## COQ1 Hexaprenyl pyrophosphate synthase, mitochondrial, Saccharomyces cerevisiae [P18900]

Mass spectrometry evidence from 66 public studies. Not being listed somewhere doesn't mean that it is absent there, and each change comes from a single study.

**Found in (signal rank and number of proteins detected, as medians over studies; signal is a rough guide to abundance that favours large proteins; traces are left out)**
* cultured cells  rank 1600 of 3600 (51 studies, middle half 1300 to 2000)
* meiotic cells  rank 1400 of 2600 (1 study)
* colonies  rank 1600 of 2500 (1 study)

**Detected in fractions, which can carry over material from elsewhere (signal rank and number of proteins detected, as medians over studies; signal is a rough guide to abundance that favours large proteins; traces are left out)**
* cultured cells, mitochondria  rank 370 of 2600 (7 studies, 91 to 730)
* cultured cells, vacuoles  rank 620 of 2100 (1 study)
* cultured cells, 3,000 g pellet  rank 870 of 3900 (1 study)
* cultured cells, 1,000 g pellet  rank 970 of 3900 (1 study)
* cultured cells, crude membranes  rank 1000 of 3500 (1 study)

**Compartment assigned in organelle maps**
* mitochondrion  yeast cells

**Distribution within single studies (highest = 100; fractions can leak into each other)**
* fractions of cultured cells: 3,000 g pellet 100, 1,000 g pellet 74, cytosol 55, 6,000 g pellet 28, down to 12,000 g pellet 7

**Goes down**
* nitrogen limitation (C/N 50) vs carbon limitation [Saccharomyces cerevisiae chemostat cultures at dilution rate 0.2 per hour]: 1.5x (n=2)
* ups1Δ vs wild type [Saccharomyces cerevisiae cells grown in synthetic complete glucose medium]: 2x (n=4)
* 10 h vs 0 h in sporulation medium [diploid SK1 budding yeast cells]: 1.7x (n=3)
* desiccated and rehydrated soluble fraction vs total lysate [clarified lysate of Saccharomyces cerevisiae BY4742 cells from log-phase culture]: 2x (n=3)
* prior heat shock vs no heat shock, 1 h glucose starvation [haploid Saccharomyces cerevisiae cells grown in SCD medium]: 1.6x (n=4)
* prior heat shock vs no heat shock, 20 h glucose starvation [haploid Saccharomyces cerevisiae cells grown in SCD medium]: 2x (n=4)
* 37 °C vs 23 °C in wild type [mitochondria isolated from Saccharomyces cerevisiae YPH499 cells]: 1.9x (n=4)

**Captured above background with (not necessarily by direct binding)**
* Mcm4-GFP pull-down vs untagged control, both untreated [GFP-trap pull-downs from Saccharomyces cerevisiae W303 cells]: 2.8x (n=4)
* DestniID-Odc1 proximity labeling vs empty-vector control [streptavidin pull-downs of desthiobiotin-labeled proteins from Saccharomyces cerevisiae cells]: 3.8x (n=3)

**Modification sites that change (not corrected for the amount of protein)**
* S282 phosphorylation (P18900): nitrogen starvation vs exponential growth, wild type [Saccharomyces cerevisiae wild-type cells grown in synthetic dextrose complete medium]: 2.1x lower (n=6)